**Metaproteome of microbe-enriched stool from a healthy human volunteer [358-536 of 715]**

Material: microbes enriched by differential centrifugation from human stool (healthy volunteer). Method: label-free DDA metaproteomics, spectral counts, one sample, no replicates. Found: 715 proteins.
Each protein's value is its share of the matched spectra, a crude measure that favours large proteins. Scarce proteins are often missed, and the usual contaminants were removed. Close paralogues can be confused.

| Rank | Gene | Protein id | Name | Matched species | Abundance (%) |
| --- | --- | --- | --- | --- | --- |
| 358 | P12863 | P12863 | Triosephosphate isomerase, cytosolic | Zea mays | 0.059 |
| 359 | MME | P08473 | Neprilysin | Homo sapiens | 0.059 |
| 360 | purC | D4MVC8 | Phosphoribosylaminoimidazole-succinocarboxamide synthase | Anaerostipes hadrus | 0.059 |
| 361 | RS890_03520 | A0AB35S9I4 | Extracellular solute-binding protein | Bifidobacterium longum | 0.059 |
| 362 | rpsD | A0A7U7H4N4 | Small ribosomal subunit protein uS4 | Streptococcus thermophilus | 0.059 |
| 363 | rplT | A0A6L4U6M5 | Large ribosomal subunit protein bL20 | Bifidobacterium longum | 0.059 |
| 364 | clpB | A0A069AHY3 | Chaperone protein ClpB | Clostridioides difficile | 0.059 |
| 365 | CPN60A1 | P21238 | Chaperonin 60 subunit alpha 1, chloroplastic | Arabidopsis thaliana | 0.059 |
| 366 | rpoB | A9KJL4 | DNA-directed RNA polymerase subunit beta | Lachnoclostridium phytofermentans | 0.059 |
| 367 | rpsK | D4MYI6 | Small ribosomal subunit protein uS11 | Anaerostipes hadrus | 0.059 |
| 368 | guaA | A0A1Q2C6G5 | GMP synthase [glutamine-hydrolyzing] | Anaerostipes hadrus | 0.059 |
| 369 | rplF | D4MYH6 | Large ribosomal subunit protein uL6 | Anaerostipes hadrus | 0.053 |
| 370 | rplC | A0A031WA51 | Large ribosomal subunit protein uL3 | Clostridioides difficile | 0.053 |
| 371 | fba | A0A1S8SPU1 | Class II fructose-1,6-bisphosphate aldolase | Clostridium beijerinckii | 0.053 |
| 372 | rplF | A0A075NIQ1 | Large ribosomal subunit protein uL6 | Bifidobacterium longum | 0.053 |
| 373 | rpsA | A0A8D6U689 | 30S Ribosomal protein S1 | Streptococcus thermophilus | 0.053 |
| 374 | P17979 | P17979 | Aspartic protease inhibitor 8 | Solanum tuberosum | 0.053 |
| 375 | atpD | Q9Z687 | ATP synthase subunit beta | Clostridium acetobutylicum | 0.053 |
| 376 | NDK1 | P39207 | Nucleoside diphosphate kinase 1 | Arabidopsis thaliana | 0.053 |
| 377 | KY290_031386 | A0ABQ7UA76 | KH type-2 domain-containing protein | Solanum tuberosum | 0.053 |
| 378 | LYZ | P00698 | Lysozyme C | Gallus gallus | 0.053 |
| 379 | H2BC26 | Q8N257 | Histone H2B type 3-B | Homo sapiens | 0.053 |
| 380 | ACO1 | Q42560 | Aconitate hydratase 1 | Arabidopsis thaliana | 0.053 |
| 381 | EZR | P15311 | Ezrin | Homo sapiens | 0.053 |
| 382 | adk | A0A069A354 | Adenylate kinase | Clostridioides difficile | 0.053 |
| 383 | raiA | D4MYN1 | Ribosome hibernation promoting factor | Anaerostipes hadrus | 0.053 |
| 384 | DO83_11430 | A0A1Q2C8Z7 | Phosphate acetyltransferase | Anaerostipes hadrus | 0.053 |
| 385 | CKMT1A | P12532 | Creatine kinase U-type, mitochondrial | Homo sapiens | 0.053 |
| 386 | MEP1B | Q16820 | Meprin A subunit beta | Homo sapiens | 0.053 |
| 387 | rpsP | A0A0A1GRH7 | Small ribosomal subunit protein bS16 | Bifidobacterium longum | 0.053 |
| 388 | SLC25A5 | P05141 | ADP/ATP translocase 2 | Homo sapiens | 0.053 |
| 389 | ychF | D4MZE9 | Ribosome-binding ATPase YchF | Anaerostipes hadrus | 0.053 |
| 390 | tsf | A0AAP2WC55 | Elongation factor Ts | Streptococcus thermophilus | 0.053 |
| 391 | LOC103634220 | A0A804LHP0 | SHSP domain-containing protein | Zea mays | 0.053 |
| 392 | DF198_09875 | A0A3G6K1W3 | Stress response regulator gls24 homolog | Streptococcus thermophilus | 0.053 |
| 393 | DO83_13040 | A0A1Q2C9R0 | Butyryl-CoA:acetate CoA-transferase | Anaerostipes hadrus | 0.053 |
| 394 | KY290_019527 | A0ABQ7VHA0 | Nucleoside diphosphate kinase | Solanum tuberosum | 0.053 |
| 395 | rpsM | A0A031WAM3 | Small ribosomal subunit protein uS13 | Clostridioides difficile | 0.053 |
| 396 | LOC102583477 | M1B4C0 | H(+)-exporting diphosphatase | Solanum tuberosum | 0.053 |
| 397 | MUC13 | Q9H3R2 | Mucin-13 | Homo sapiens | 0.047 |
| 398 | CLCA4 | Q14CN2 | Calcium-activated chloride channel regulator 4 | Homo sapiens | 0.047 |
| 399 | BT1 | P29518 | Adenine nucleotide transporter BT1, chloroplastic/amyloplastic/mitochondrial | Zea mays | 0.047 |
| 400 | Q43261 | Q43261 | Histone H2B.3 | Zea mays | 0.047 |
| 401 | TCTP | P43349 | Translationally-controlled tumor protein homolog | Solanum tuberosum | 0.047 |
| 402 | CTSG | P08311 | Cathepsin G | Homo sapiens | 0.047 |
| 403 | spoVG | Q97E91 | Putative septation protein SpoVG | Clostridium acetobutylicum | 0.047 |
| 404 | cshA_1 | A0A1S8SKV1 | ATP-dependent RNA helicase CshA | Clostridium beijerinckii | 0.047 |
| 405 | rpsK | A0A075NIP4 | Small ribosomal subunit protein uS11 | Bifidobacterium longum | 0.047 |
| 406 | cysK_2 | D4MU02 | Cysteine synthase | Anaerostipes hadrus | 0.047 |
| 407 | KY290_023927 | A0ABQ7UP92 | 6-phosphogluconate dehydrogenase, decarboxylating | Solanum tuberosum | 0.047 |
| 408 | Os02g0220500_1 | A0A3L6E6H8 | Elongation factor 1-gamma 2 | Zea mays | 0.047 |
| 409 | pgm | A0A6N2RW60 | Phosphoglucomutase | Bifidobacterium longum | 0.047 |
| 410 | CRIP3 | P25891 | Ribosome-inactivating protein 3 | Zea mays | 0.047 |
| 411 | nagB | A0A2U2RSQ1 | Glucosamine-6-phosphate deaminase | Bifidobacterium longum | 0.047 |
| 412 | GBB63_11220 | A0A9P4BA80 | PEGA domain-containing protein | Bifidobacterium longum | 0.047 |
| 413 | ACADM | P11310 | Medium-chain specific acyl-CoA dehydrogenase, mitochondrial | Homo sapiens | 0.047 |
| 414 | rplN | A9KJI4 | Large ribosomal subunit protein uL14 | Lachnoclostridium phytofermentans | 0.047 |
| 415 | ADH3 | P14675 | Alcohol dehydrogenase 3 | Solanum tuberosum | 0.047 |
| 416 | rplA | A0AAP2RNS8 | Large ribosomal subunit protein uL1 | Streptococcus thermophilus | 0.047 |
| 417 | groEL | A9KSJ1 | Chaperonin GroEL | Lachnoclostridium phytofermentans | 0.047 |
| 418 | SERPINB14 | P01012 | Ovalbumin | Gallus gallus | 0.047 |
| 419 | CA_C0737 | Q97L29 | Glutamate dehydrogenase | Clostridium acetobutylicum | 0.047 |
| 420 | fsa | A0AAQ3JFR4 | Probable transaldolase | Anaerostipes hadrus | 0.047 |
| 421 | LOX1.2 | O24379 | Linoleate 9S-lipoxygenase 2 | Solanum tuberosum | 0.047 |
| 422 | CL2_11880 | D4MZX3 | NADH oxidase | Anaerostipes hadrus | 0.047 |
| 423 | KRT8 | P05787 | Keratin, type II cytoskeletal 8 | Homo sapiens | 0.047 |
| 424 | rpsI | A0A031WAL5 | Small ribosomal subunit protein uS9 | Clostridioides difficile | 0.047 |
| 425 | ppa | A0A2N0TLA0 | Inorganic pyrophosphatase | Bifidobacterium longum | 0.047 |
| 426 | rplQ | D4MYI9 | Large ribosomal subunit protein bL17 | Anaerostipes hadrus | 0.047 |
| 427 | PFP-ALPHA | A0A3L6F641 | Pyrophosphate--fructose 6-phosphate 1-phosphotransferase subunit alpha | Zea mays | 0.047 |
| 428 | CL2_04970 | D4MY70 | Heat shock protein Hsp20 | Anaerostipes hadrus | 0.047 |
| 429 | BCD95_004677 | A0AAE5LRX3 | Stage IV sporulation protein A | Clostridium beijerinckii | 0.047 |
| 430 | rpsH | D4MYH5 | Small ribosomal subunit protein uS8 | Anaerostipes hadrus | 0.047 |
| 431 | groES | B9TTG5 | Co-chaperonin GroES | Bifidobacterium longum | 0.041 |
| 432 | PRTN3 | P24158 | Myeloblastin | Homo sapiens | 0.041 |
| 433 | ADH1 | P00333 | Alcohol dehydrogenase 1 | Zea mays | 0.041 |
| 434 | SHM4 | O23254 | Serine hydroxymethyltransferase 4 | Arabidopsis thaliana | 0.041 |
| 435 | rpsU_1 | A0A0B5QHV2 | Small ribosomal subunit protein bS21 | Clostridium beijerinckii | 0.041 |
| 436 | rplP | A0A1V8QED8 | Large ribosomal subunit protein uL16 | Bifidobacterium longum | 0.041 |
| 437 | IS491_07080 | A0A1S8RTR5 | Manganese catalase family protein | Clostridium beijerinckii | 0.041 |
| 438 | hup | A0A0B5Q3Q4 | DNA-binding protein | Clostridium beijerinckii | 0.041 |
| 439 | APC1461_1488 | A0A075NHY7 | DNA-binding protein HB1 | Bifidobacterium longum | 0.041 |
| 440 | lysS | A0A069AN77 | Lysine--tRNA ligase | Clostridioides difficile | 0.041 |
| 441 | tsf | A0A031WJ99 | Elongation factor Ts | Clostridioides difficile | 0.041 |
| 442 | Q43645 | Q43645 | Aspartic protease inhibitor 4 | Solanum tuberosum | 0.041 |
| 443 | pin1 | Q43648 | Proteinase inhibitor I | Solanum tuberosum | 0.041 |
| 444 | PLS1 | Q14651 | Plastin-1 | Homo sapiens | 0.041 |
| 445 | rplS | A0A075N7Q4 | Large ribosomal subunit protein bL19 | Bifidobacterium longum | 0.041 |
| 446 | rpsI | A0A1V8RG59 | Small ribosomal subunit protein uS9 | Bifidobacterium longum | 0.041 |
| 447 | rplN | A0A075NIQ4 | Large ribosomal subunit protein uL14 | Bifidobacterium longum | 0.041 |
| 448 | rplB | A0A031W9Z1 | Large ribosomal subunit protein uL2 | Clostridioides difficile | 0.041 |
| 449 | rplK | A0A031WAF0 | Large ribosomal subunit protein uL11 | Clostridioides difficile | 0.041 |
| 450 | psbC | Q2VEI0 | Photosystem II CP43 reaction center protein | Solanum tuberosum | 0.041 |
| 451 | rplM | A0A075NEN5 | Large ribosomal subunit protein uL13 | Bifidobacterium longum | 0.041 |
| 452 | rplC | A0A075NIR3 | Large ribosomal subunit protein uL3 | Bifidobacterium longum | 0.041 |
| 453 | rplY | A0A2N0TJX6 | Large ribosomal subunit protein bL25 | Bifidobacterium longum | 0.041 |
| 454 | B0H41_003176 | A0AAX0B320 | Multiple sugar transport system ATP-binding protein | Clostridium beijerinckii | 0.041 |
| 455 | SAMN04489748_0677 | A0AA45V5V6 | O-acetylhomoserine sulfhydrylase | Bifidobacterium longum | 0.041 |
| 456 | SAMN04489748_0197 | A0AA45ZNI0 | N-acetylhexosamine 1-kinase | Bifidobacterium longum | 0.041 |
| 457 | pgi | A0AAQ3JIJ5 | Glucose-6-phosphate isomerase | Anaerostipes hadrus | 0.041 |
| 458 | KY290_032045 | A0ABQ7UB30 | 60S ribosomal protein L11 | Solanum tuberosum | 0.041 |
| 459 | rplR | D4MYH7 | Large ribosomal subunit protein uL18 | Anaerostipes hadrus | 0.041 |
| 460 | PLA2G2A | P14555 | Phospholipase A2, membrane associated | Homo sapiens | 0.041 |
| 461 | rpsB | A9KNC4 | Small ribosomal subunit protein uS2 | Lachnoclostridium phytofermentans | 0.041 |
| 462 | rplA | A0A031WA03 | Large ribosomal subunit protein uL1 | Clostridioides difficile | 0.041 |
| 463 | P49087 | P49087 | V-type proton ATPase catalytic subunit A | Zea mays | 0.041 |
| 464 | rplE | A0AB74VG03 | Large ribosomal subunit protein uL5 | Clostridium beijerinckii | 0.041 |
| 465 | PPDK1 | P11155 | Pyruvate, phosphate dikinase 1, chloroplastic | Zea mays | 0.041 |
| 466 | pgk | A0A1S9N6C9 | Phosphoglycerate kinase | Clostridium beijerinckii | 0.041 |
| 467 | rplM | D4MYJ5 | Large ribosomal subunit protein uL13 | Anaerostipes hadrus | 0.041 |
| 468 | ANPEP | P15144 | Aminopeptidase N | Homo sapiens | 0.041 |
| 469 | SDCBP2 | Q9H190 | Syntenin-2 | Homo sapiens | 0.041 |
| 470 | PHB6 | Q9SIL6 | Prohibitin-6, mitochondrial | Arabidopsis thaliana | 0.041 |
| 471 | P37829 | P37829 | Fructokinase | Solanum tuberosum | 0.041 |
| 472 | SAHH1 | O23255 | Adenosylhomocysteinase 1 | Arabidopsis thaliana | 0.041 |
| 473 | DO83_13130 | A0A1Q2C9K0 | Aconitase | Anaerostipes hadrus | 0.036 |
| 474 | ERS852520_00116 | A0A174IRC3 | Uncharacterized FAD-linked oxidoreductase Rv2280 | Anaerostipes hadrus | 0.036 |
| 475 | etfA_2 | A0A173RDE2 | Electron transfer flavoprotein large subunit | Anaerostipes hadrus | 0.036 |
| 476 | rplK | A0A0A1GQS0 | Large ribosomal subunit protein uL11 | Bifidobacterium longum | 0.036 |
| 477 | rpsS | A0A075ND12 | Small ribosomal subunit protein uS19 | Bifidobacterium longum | 0.036 |
| 478 | rplO | A0A173QWI4 | Large ribosomal subunit protein uL15 | Anaerostipes hadrus | 0.036 |
| 479 | SOD2 | P04179 | Superoxide dismutase [Mn], mitochondrial | Homo sapiens | 0.036 |
| 480 | pyk_2 | D4MYZ3 | Pyruvate kinase | Anaerostipes hadrus | 0.036 |
| 481 | alaA_2 | A0A6N2SW42 | alanine transaminase | Bifidobacterium longum | 0.036 |
| 482 | rpoB | A0AB37LFD5 | DNA-directed RNA polymerase subunit beta | Bifidobacterium longum | 0.036 |
| 483 | ilvC | Q9F0I7 | Ketol-acid reductoisomerase (NADP(+)) | Streptococcus thermophilus | 0.036 |
| 484 | rplB | D4MYG8 | Large ribosomal subunit protein uL2 | Anaerostipes hadrus | 0.036 |
| 485 | secA | A0A6A2TKV5 | Protein translocase subunit SecA | Bifidobacterium longum | 0.036 |
| 486 | aspS | A0A6A2SBD6 | Aspartate--tRNA(Asp/Asn) ligase | Bifidobacterium longum | 0.036 |
| 487 | CWE05_01760 | A0A2U2RUF3 | Polyphosphate glucokinase | Bifidobacterium longum | 0.036 |
| 488 | CPN60I | P29185 | Chaperonin CPN60-1, mitochondrial | Zea mays | 0.036 |
| 489 | rpsB | A0A8D6U583 | Small ribosomal subunit protein uS2 | Streptococcus thermophilus | 0.036 |
| 490 | GBJ98_09215 | A0A6I1BRR7 | LPXTG cell wall anchor domain-containing protein | Bifidobacterium longum | 0.036 |
| 491 | thiG | A0A174QW55 | Thiazole synthase | Anaerostipes hadrus | 0.036 |
| 492 | rpsF | A0A8D6XQ01 | Small ribosomal subunit protein bS6 | Streptococcus thermophilus | 0.036 |
| 493 | cdhC | A0A9Q7SZ73 | CO-methylating acetyl-CoA synthase | Clostridioides difficile | 0.036 |
| 494 | P93804 | P93804 | Phosphoglucomutase, cytoplasmic 1 | Zea mays | 0.036 |
| 495 | PGMP | Q9M4G5 | Phosphoglucomutase, chloroplastic | Solanum tuberosum | 0.036 |
| 496 | RPS4 | P46300 | Small ribosomal subunit protein eS4 | Solanum tuberosum | 0.036 |
| 497 | rpoC | A0ABX2HU50 | DNA-directed RNA polymerase subunit beta' | Anaerostipes hadrus | 0.036 |
| 498 | RPS18A | P34788 | Small ribosomal subunit protein uS13z/uS13y/uS13x | Arabidopsis thaliana | 0.036 |
| 499 | SBE1 | P30924 | 1,4-alpha-glucan-branching enzyme | Solanum tuberosum | 0.036 |
| 500 | S100A6 | P06703 | Protein S100-A6 | Homo sapiens | 0.036 |
| 501 | IGKV3-20 | P01619 | Immunoglobulin kappa variable 3-20 | Homo sapiens | 0.036 |
| 502 | ADH1 | P00330 | Alcohol dehydrogenase 1 | Saccharomyces cerevisiae | 0.036 |
| 503 | argG | D4MXX8 | Argininosuccinate synthase | Anaerostipes hadrus | 0.036 |
| 504 | ndpk1 | B4FK49 | Nucleoside diphosphate kinase 1 | Zea mays | 0.036 |
| 505 | Cphy_1326 | A9KNV2 | Phosphate acetyltransferase | Lachnoclostridium phytofermentans | 0.036 |
| 506 | purD | A9KHX1 | Phosphoribosylamine--glycine ligase | Lachnoclostridium phytofermentans | 0.036 |
| 507 | KY290_032644 | A0ABQ7UCM7 | Translation elongation factor EF1B beta/delta subunit guanine nucleotide exchange domain-containing protein | Solanum tuberosum | 0.036 |
| 508 | RAN1 | P41916 | GTP-binding nuclear protein Ran-1 | Arabidopsis thaliana | 0.036 |
| 509 | KRQ00_002761 | A0A9P3YRG5 | Peroxiredoxin | Clostridioides difficile | 0.036 |
| 510 | rpmC | A0A031W9Y6 | Large ribosomal subunit protein uL29 | Clostridioides difficile | 0.036 |
| 511 | rpoB | A0A1S8T624 | DNA-directed RNA polymerase subunit beta | Clostridium beijerinckii | 0.036 |
| 512 | rpoA | D4MYI8 | DNA-directed RNA polymerase subunit alpha | Anaerostipes hadrus | 0.036 |
| 513 | argF | A0A9P3TX69 | Ornithine carbamoyltransferase | Clostridioides difficile | 0.036 |
| 514 | cotJC1 | A0A2S1QI86 | Manganese catalase family protein | Clostridioides difficile | 0.036 |
| 515 | rpsL | D4MUH5 | Small ribosomal subunit protein uS12 | Anaerostipes hadrus | 0.036 |
| 516 | CHIB | P29023 | Endochitinase B | Zea mays | 0.036 |
| 517 | rplR | A0A2N0TH71 | Large ribosomal subunit protein uL18 | Bifidobacterium longum | 0.036 |
| 518 | rpsR | A0A075N7B1 | Small ribosomal subunit protein bS18 | Bifidobacterium longum | 0.036 |
| 519 | rplU | A0A0A1GPX3 | Large ribosomal subunit protein bL21 | Bifidobacterium longum | 0.036 |
| 520 | clpX | A0A0B5QAU9 | ATP-dependent Clp protease ATP-binding subunit ClpX | Clostridium beijerinckii | 0.036 |
| 521 | gatB | A0A2N0TL59 | Aspartyl/glutamyl-tRNA(Asn/Gln) amidotransferase subunit B | Bifidobacterium longum | 0.036 |
| 522 | Cphy_2537 | A9KME4 | Small GTP-binding protein | Lachnoclostridium phytofermentans | 0.036 |
| 523 | rplX | A0A075NC94 | Large ribosomal subunit protein uL24 | Bifidobacterium longum | 0.036 |
| 524 | carB | A0A151C2U9 | Carbamoyl phosphate synthase large chain | Bifidobacterium longum | 0.036 |
| 525 | ARF1 | P84077 | ADP-ribosylation factor 1 | Homo sapiens | 0.03 |
| 526 | rpsB | A0A031WIT6 | Small ribosomal subunit protein uS2 | Clostridioides difficile | 0.03 |
| 527 | Os05g0567100_4 | A0A3L6DUK6 | Aspartic proteinase oryzasin-1 | Zea mays | 0.03 |
| 528 | tal | A9KPQ3 | Probable transaldolase | Lachnoclostridium phytofermentans | 0.03 |
| 529 | rpsL | A0A075N8W7 | Small ribosomal subunit protein uS12 | Bifidobacterium longum | 0.03 |
| 530 | sspB | A0A069ASS9 | Alpha/beta-type small acid-soluble spore protein | Clostridioides difficile | 0.03 |
| 531 | ACTA1 | P68133 | Actin, alpha skeletal muscle | Homo sapiens | 0.03 |
| 532 | B0H41_005014 | A0AAX0B7H4 | Cysteine synthase | Clostridium beijerinckii | 0.03 |
| 533 | KY290_011464 | A0ABQ7W0R6 | SHSP domain-containing protein | Solanum tuberosum | 0.03 |
| 534 | rpsD | A0A031W9W6 | Small ribosomal subunit protein uS4 | Clostridioides difficile | 0.03 |
| 535 | KY290_008013 | A0ABQ7W772 | Transaldolase | Solanum tuberosum | 0.03 |
| 536 | KY290_006761 | A0ABQ7WHW4 | Small ribosomal subunit protein uS7 domain-containing protein | Solanum tuberosum | 0.03 |